**Danio rerio zgc:171772 – 60S ribosomal protein L37a**

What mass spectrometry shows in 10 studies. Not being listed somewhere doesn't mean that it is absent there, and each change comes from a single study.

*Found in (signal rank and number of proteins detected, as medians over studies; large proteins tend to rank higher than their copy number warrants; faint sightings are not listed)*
larval trunk [no. 290 of 5700 (1 study)]
embryo [no. 260 of 3800 (3 studies, 97 to 1000)]
endothelial cells [no. 210 of 2000 (1 study)]
larva [no. 900 of 3700 (2 studies, 340 to 1500)]
PAC2 cells [no. 1900 of 6400 (1 study)]
sperm [no. 2300 of 4700 (1 study)]

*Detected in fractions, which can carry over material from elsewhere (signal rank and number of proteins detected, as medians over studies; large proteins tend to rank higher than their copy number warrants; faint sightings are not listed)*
lens, cortex [no. 190 of 1600 (1 study)]
lens, nucleus [no. 330 of 1500 (1 study)]

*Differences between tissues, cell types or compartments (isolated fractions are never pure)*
lens nucleus vs lens cortex — lens of adult wild-type AB zebrafish — 2.3-fold lower (n=3)